**AK4 Adenylate kinase 4, mitochondrial in Homo sapiens (entries 1 to 235 of 940)**

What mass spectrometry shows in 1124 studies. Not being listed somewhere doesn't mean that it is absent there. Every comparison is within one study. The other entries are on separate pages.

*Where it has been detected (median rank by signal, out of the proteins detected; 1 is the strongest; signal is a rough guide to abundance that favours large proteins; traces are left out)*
- induced hepatocytes [no. 12 of 5900 (1 study)]
- stem cell-derived cardiomyocyte aggregates [no. 23 of 4000 (1 study)]
- coronary artery smooth muscle cells [no. 53 of 3600 (2 studies, 14 to 92)]
- hepatocyte-like cells [no. 63 of 3300 (1 study)]
- kidney tubules [no. 95 of 5000 (1 study)]
- kidney cortex [no. 100 of 4600 (2 studies, 89 to 120)]
- hepatic progenitor cells [no. 110 of 3400 (1 study)]
- KYSE-270 cells [no. 180 of 8300 (1 study)]
- kidney tubulointerstitium [no. 180 of 6800 (1 study)]
- kidney [no. 130 of 2700 (10 studies, middle half 110 to 160)]
- 2102Ep cells [no. 150 of 3200 (1 study)]
- VL-17A cells [no. 220 of 6100 (1 study)]
- occipital artery [no. 180 of 4200 (1 study)]
- temporal artery [no. 240 of 4200 (1 study)]
- 2-cell embryo [no. 290 of 6100 (1 study)]
- prostate tumor orthograft (Homo sapiens with Mus musculus) [no. 210 of 3000 (1 study)]
- blastocyst [no. 300 of 5800 (1 study)]
- interventricular septum [no. 300 of 5400 (1 study)]
- intestinal organoid monolayers (Homo sapiens with microbial community) [no. 330 of 6300 (1 study)]
- germinal vesicle oocytes [no. 340 of 6000 (1 study)]
- HepAD38 cells [no. 290 of 4400 (1 study)]
- C3A cells [no. 260 of 3400 (1 study)]
- left ventricle [no. 340 of 5000 (5 studies, 300 to 350)]
- EGI-1 cells [no. 360 of 5800 (1 study)]
- liver spheroids [no. 300 of 3700 (2 studies, 270 to 320)]
- hepatocytes [no. 290 of 3500 (7 studies, 240 to 410)]
- LNCaP cells [no. 350 of 5000 (8 studies, middle half 290 to 540)]
- right ventricle myocardium [no. 260 of 2600 (1 study)]
- left ventricle myocardium [no. 260 of 2700 (3 studies, 180 to 300)]
- iPSC-derived cardiac cells [no. 430 of 6800 (1 study)]
- hepatocyte spheroids [no. 300 of 3200 (3 studies, 130 to 360)]
- SNU-423 cells [no. 430 of 6600 (1 study)]
- trophectoderm-like cells [no. 500 of 8600 (1 study)]
- left atrium [no. 390 of 5300 (1 study)]
- heart left ventricle [no. 300 of 3100 (5 studies, 250 to 800)]
- primary hepatocytes [no. 390 of 4900 (3 studies, 250 to 430)]
- liver [no. 390 of 4700 (20 studies, middle half 280 to 540)]
- right atrium [no. 420 of 5200 (2 studies, 360 to 470)]
- synovial membrane [no. 480 of 7000 (1 study)]
- proximal tubular epithelial cells [no. 460 of 6400 (1 study)]
- RMG-1 cells [no. 290 of 2500 (1 study)]
- Huh7 cells (Homo sapiens with SARS coronavirus) [no. 490 of 6500 (1 study)]
- HepG2 cells [no. 470 of 5800 (21 studies, middle half 330 to 700)]
- articular chondrocytes [no. 530 of 7200 (1 study)]
- tubulointerstitium [no. 220 of 1300 (1 study)]
- myocardium [no. 340 of 2800 (1 study)]
- LP-1 cells [no. 570 of 8100 (1 study)]
- pancreatic ductal adenocarcinoma xenograft (Homo sapiens with Mus musculus) [no. 340 of 2800 (1 study)]
- MEG-01 cells [no. 560 of 7300 (2 studies, 450 to 660)]
- Caco-2 cells [no. 490 of 4900 (6 studies, 89 to 1900)]
- heart [no. 380 of 2800 (5 studies, 140 to 830)]
- Huh7 cells (Homo sapiens with Severe acute respiratory syndrome coronavirus 2) [no. 560 of 5900 (2 studies, 360 to 750)]
- OECM-1 cells [no. 590 of 6700 (1 study)]
- organotypic epidermis [no. 600 of 6700 (1 study)]
- Huh1 cells [no. 560 of 5900 (2 studies, 310 to 810)]
- premotor cortex [no. 440 of 3700 (1 study)]
- Huh7 cells (Homo sapiens with MERS coronavirus) [no. 610 of 6900 (1 study)]
- right atrial appendage [no. 470 of 3900 (1 study)]
- N/TERT-1 keratinocytes [no. 630 of 6900 (1 study)]
- Huh7 cells [no. 630 of 6900 (13 studies, middle half 510 to 990)]
- prostate cancer cells [no. 640 of 7100 (3 studies, 410 to 990)]
- entorhinal cortex [no. 540 of 4800 (1 study)]
- RCC4 cells [no. 620 of 6300 (1 study)]
- skin organoid epidermis [no. 660 of 7100 (1 study)]
- PC-3 cells [no. 630 of 6400 (9 studies, middle half 550 to 880)]
- granulosa cells [no. 500 of 4000 (4 studies, 400 to 750)]
- oocytes [no. 350 of 1900 (1 study)]
- bronchial epithelial cells (Homo sapiens with Severe acute respiratory syndrome-related coronavirus) [no. 630 of 5400 (1 study)]
- left atrial appendage [no. 400 of 2200 (1 study)]
- skin tumor [no. 690 of 6500 (1 study)]
- SU.86.86 cells [no. 770 of 7900 (1 study)]
- induced pluripotent stem cells [no. 730 of 7000 (20 studies, middle half 390 to 1100)]
- UPMM2 cells [no. 480 of 3000 (1 study)]
- bronchial epithelial cells (Homo sapiens with Severe acute respiratory syndrome coronavirus 2) [no. 650 of 5400 (1 study)]
- bone marrow mesenchymal stromal cells [no. 620 of 4800 (2 studies, 430 to 820)]
- 1321N1 cells [no. 940 of 11000 (1 study)]
- pericytes (Homo sapiens with Severe acute respiratory syndrome coronavirus 2) [no. 740 of 6500 (1 study)]
- KM12C cells [no. 760 of 6800 (1 study)]
- prefrontal cortex [no. 660 of 5000 (2 studies, 120 to 1200)]
- temporal cortex [no. 640 of 4800 (2 studies, 580 to 710)]
- CA1 region of hippocampus [no. 690 of 5300 (1 study)]
- pericytes (Homo sapiens with Human immunodeficiency virus 1 with Severe acute respiratory syndrome coronavirus 2) [no. 760 of 6500 (1 study)]
- hippocampus [no. 610 of 4100 (4 studies, 500 to 680)]
- NCI-H1975 cells [no. 860 of 7900 (1 study)]
- anterior lens capsule [no. 720 of 5500 (1 study)]
- brown adipocytes [no. 540 of 3100 (1 study)]
- SaOS-2 cells [no. 820 of 7000 (1 study)]
- glioblastoma tumor [no. 550 of 3100 (1 study)]
- myotubes [no. 500 of 2500 (3 studies, 24 to 1600)]
- perirhinal cortex [no. 710 of 4900 (1 study)]
- SK-MEL-28 cells [no. 850 of 7000 (2 studies, 430 to 1300)]
- OVSAHO cells [no. 720 of 5000 (1 study)]
- cardiac microtissue [no. 590 of 3300 (1 study)]
- JHOC-5 cells [no. 850 of 6900 (2 studies, 820 to 890)]
- embryonic stem cells [no. 880 of 7100 (6 studies, 420 to 2500)]
- naive pluripotent stem cells [no. 680 of 4300 (1 study)]
- KG-1 cells [no. 810 of 6000 (1 study)]
- A431/CCKBR cells [no. 620 of 3500 (1 study)]
- liver metastasis [no. 880 of 7000 (1 study)]
- AC16 cells [no. 840 of 6500 (2 studies, 740 to 940)]
- cultured adipocytes [no. 810 of 6000 (1 study)]
- epidermis [no. 520 of 2400 (2 studies, 360 to 690)]
- H4 neuroglioma cells [no. 630 of 3500 (1 study)]
- HepaRG cells [no. 500 of 2200 (3 studies, 410 to 760)]
- CaOV3 cells [no. 760 of 5000 (1 study)]
- 22Rv1 cells [no. 770 of 5100 (9 studies, middle half 500 to 1300)]
- VCaP cells [no. 860 of 6300 (2 studies, 830 to 890)]
- differentiated neural progenitor cells [no. 840 of 5900 (1 study)]
- H441 cells [no. 950 of 7600 (3 studies, 680 to 1000)]
- adipocytes [no. 670 of 3700 (2 studies, 390 to 950)]
- sensorimotor cortex [no. 630 of 3200 (1 study)]
- middle temporal gyrus [no. 630 of 3200 (1 study)]
- patient-derived glioblastoma cells [no. 710 of 4100 (1 study)]
- OVCAR-3 cells [no. 960 of 7300 (3 studies, 850 to 1800)]
- bronchial epithelial cells [no. 680 of 3700 (3 studies, 640 to 1500)]
- LNCaP AI cells [no. 920 of 6700 (1 study)]
- ChiPS4 cells [no. 700 of 3900 (1 study)]
- synovial fibroblasts [no. 720 of 4100 (2 studies, 690 to 750)]
- HK-2 cells (Homo sapiens with Severe acute respiratory syndrome coronavirus 2) [no. 750 of 4300 (1 study)]
- 1411H cells [no. 520 of 2100 (1 study)]
- embryo [no. 400 of 1200 (1 study)]
- cerebral cortex [no. 850 of 5500 (5 studies, 460 to 3300)]
- HCC1937 cells [no. 740 of 4100 (1 study)]
- KG-1a cells [no. 900 of 6000 (1 study)]
- podocytes [no. 600 of 2700 (2 studies, 550 to 650)]
- maternal-fetal contact region [no. 400 of 1200 (1 study)]
- endometrial organoids [no. 380 of 1100 (1 study)]
- JSQ-3 cells [no. 670 of 3300 (1 study)]
- ovarian tumor [no. 1000 of 7300 (3 studies, 960 to 1400)]
- KM12SM cells [no. 970 of 6700 (1 study)]
- Caco-2 cells (Homo sapiens with Severe acute respiratory syndrome coronavirus 2) [no. 850 of 5100 (4 studies, 610 to 1200)]
- pluripotent stem cells [no. 910 of 5600 (1 study)]
- BLM cells [no. 1100 of 7700 (1 study)]
- limbal epithelial stem cells [no. 780 of 4100 (1 study)]
- epithelial cells [no. 650 of 2900 (1 study)]
- GAMG cells [no. 1000 of 7000 (2 studies, 960 to 1100)]
- NT2 cells [no. 960 of 6100 (2 studies, 450 to 1500)]
- Calu-3 cells [no. 1100 of 7400 (2 studies, 940 to 1200)]
- SCC-25 cells [no. 700 of 3300 (1 study)]
- EBC-1 cells [no. 870 of 5000 (2 studies, 540 to 1200)]
- low-grade serous ovarian carcinoma cell lines [no. 920 of 5500 (1 study)]
- lymphoma cell lines [no. 1200 of 9100 (1 study)]
- paraganglioma [no. 730 of 3500 (1 study)]
- Purkinje cells [no. 730 of 3400 (1 study)]
- A431 cells [no. 980 of 6200 (4 studies, 500 to 1200)]
- NCI-H2030 cells [no. 940 of 5600 (2 studies, 610 to 1300)]
- blood outgrowth endothelial cells [no. 1200 of 8300 (1 study)]
- PEO1 cells [no. 1000 of 6300 (1 study)]
- endometrium [no. 800 of 4000 (1 study)]
- SCC61 cells [no. 730 of 3300 (1 study)]
- Expi293F cells [no. 740 of 3400 (1 study)]
- HaCaT cells [no. 730 of 3200 (8 studies, middle half 590 to 1000)]
- astrocytes (Homo sapiens with Human immunodeficiency virus 1 with Severe acute respiratory syndrome coronavirus 2) [no. 950 of 5600 (1 study)]
- cartilage chondrocytes [no. 710 of 3100 (1 study)]
- valve interstitial cells [no. 1100 of 7600 (1 study)]
- U-87 MG cells [no. 920 of 5200 (4 studies, 460 to 1500)]
- HEK293T cells (Homo sapiens with Severe acute respiratory syndrome coronavirus 2) [no. 940 of 5200 (1 study)]
- UMRC-2 cells [no. 630 of 2400 (1 study)]
- frontal cortex [no. 780 of 3700 (5 studies, 470 to 1200)]
- pericytes [no. 1000 of 6500 (1 study)]
- H1299 cells [no. 1100 of 7300 (3 studies, 480 to 1500)]
- cerebellum [no. 800 of 3700 (5 studies, 250 to 1200)]
- kidney tubular epithelial cells [no. 1300 of 9200 (1 study)]
- pancreatic cancer cells [no. 1000 of 6300 (3 studies, 940 to 1200)]
- PSN1 cells [no. 1300 of 8900 (1 study)]
- VM-Cub-1 cells [no. 650 of 2400 (1 study)]
- astrocytes (Homo sapiens with Severe acute respiratory syndrome coronavirus 2) [no. 1000 of 5600 (1 study)]
- HCC827 cells [no. 910 of 4500 (2 studies, 570 to 1200)]
- NCI-H23 cells [no. 1000 of 5400 (2 studies, 500 to 1500)]
- Calu-3 cells (Homo sapiens with Severe acute respiratory syndrome coronavirus 2) [no. 1200 of 7400 (4 studies, 620 to 1600)]
- iPSC-derived retinal pigment epithelium [no. 1200 of 7600 (1 study)]
- SW1463 cells [no. 1300 of 8600 (1 study)]
- Merkel cell carcinoma xenograft tumor (Homo sapiens with Mus musculus) [no. 1400 of 11000 (1 study)]
- epidermal keratinocytes [no. 690 of 2600 (2 studies, 480 to 900)]
- skeletal muscle organoids [no. 420 of 920 (1 study)]
- HBEC3-KT cells [no. 930 of 4600 (1 study)]
- myoblasts [no. 710 of 2700 (2 studies, 540 to 880)]
- enteroids [no. 1100 of 6300 (1 study)]
- HSC-6 cells [no. 780 of 3200 (1 study)]
- MCF10A cells [no. 930 of 4500 (10 studies, middle half 680 to 960)]
- HEK293A cells [no. 910 of 4400 (1 study)]
- hESC-derived organoids [no. 1200 of 7200 (1 study)]
- tumor pericytes [no. 1000 of 5600 (1 study)]
- 293T cells (Homo sapiens with Severe acute respiratory syndrome coronavirus 2) [no. 1200 of 7600 (1 study)]
- hepatic stellate cells [no. 1100 of 6400 (1 study)]
- subcutaneous adipose tissue [no. 780 of 3100 (4 studies, 590 to 840)]
- white matter [no. 850 of 3600 (3 studies, 560 to 1300)]
- SW480 cells [no. 1200 of 6700 (8 studies, middle half 730 to 2100)]
- ovarian carcinoma [no. 950 of 4400 (1 study)]
- HEL92.1.7 cells [no. 1100 of 5800 (1 study)]
- colon submucosa/wall [no. 790 of 3000 (1 study)]
- visceral adipose tissue [no. 700 of 2400 (2 studies, 690 to 710)]
- LS180 cells [no. 1500 of 11000 (1 study)]
- QBI-293 cells [no. 1200 of 7000 (1 study)]
- KURAMOCHI cells [no. 1000 of 5100 (1 study)]
- HBLAK cells [no. 720 of 2400 (1 study)]
- UPMM3 cells [no. 830 of 3200 (1 study)]
- Hep3B2.1-7 cells [no. 1200 of 6600 (1 study)]
- SK-OV-3 cells [no. 980 of 4400 (4 studies, 810 to 1100)]
- carotid artery [no. 690 of 2200 (1 study)]
- NCI-H660 cells [no. 1400 of 9500 (1 study)]
- renal proximal tubular epithelial cells [no. 1300 of 7500 (1 study)]
- A-498 cells [no. 1300 of 7400 (1 study)]
- temporal lobe [no. 920 of 3800 (1 study)]
- COR-L24 cells [no. 1400 of 8500 (1 study)]
- ME-1 cells [no. 1100 of 5800 (1 study)]
- NIH:OVCAR-3 cells [no. 1100 of 4900 (1 study)]
- SQ20B cells [no. 860 of 3200 (1 study)]
- diffuse intrinsic pontine glioma cells [no. 770 of 2600 (1 study)]
- HMC3 cells [no. 1400 of 8100 (2 studies, 130 to 2600)]
- colon organoids [no. 880 of 3300 (3 studies, 790 to 1000)]
- BT-549 cells [no. 1200 of 5900 (4 studies, 640 to 1600)]
- HD-MB03 cells [no. 1000 of 4300 (2 studies, 750 to 1300)]
- amnion [no. 700 of 2100 (1 study)]
- NUGC-4 cells [no. 740 of 2300 (1 study)]
- SeAx cells [no. 900 of 3500 (1 study)]
- ARPE-19 cells [no. 1200 of 6600 (2 studies, 580 to 1900)]
- myoblasts (Homo sapiens with Zika virus) [no. 890 of 3300 (1 study)]
- A549-ACE2 cells (Homo sapiens with Severe acute respiratory syndrome-related coronavirus) [no. 1200 of 5700 (1 study)]
- substantia nigra [no. 880 of 3200 (4 studies, 650 to 1600)]
- Caki-2 cells [no. 710 of 2100 (2 studies, 490 to 930)]
- meningioma [no. 720 of 2100 (1 study)]
- MFM223 and MDA-MB-231 cells [no. 1300 of 6900 (1 study)]
- BPH1 cells [no. 620 of 1600 (1 study)]
- cerebral organoids [no. 1200 of 5400 (9 studies, middle half 1100 to 1600)]
- intestinal epithelial cell monolayers [no. 1200 of 5500 (1 study)]
- bladder cancer cell lines [no. 1100 of 4900 (1 study)]
- liver endothelial cells [no. 1500 of 8400 (1 study)]
- CuFi-5 cells [no. 960 of 3700 (1 study)]
- SKOV3-IP1 cells [no. 1300 of 6300 (1 study)]
- induced neurons [no. 1300 of 6700 (4 studies, 600 to 3300)]
- iPSC-derived cardiomyocytes [no. 1100 of 4600 (8 studies, middle half 960 to 1400)]
- prostate tumor xenograft [no. 630 of 1500 (1 study)]
- RPTEC/TERT1 cells [no. 940 of 3300 (2 studies, 890 to 990)]
- renal proximal tubular epithelial cells (Homo sapiens with BK polyomavirus) [no. 1400 of 7500 (1 study)]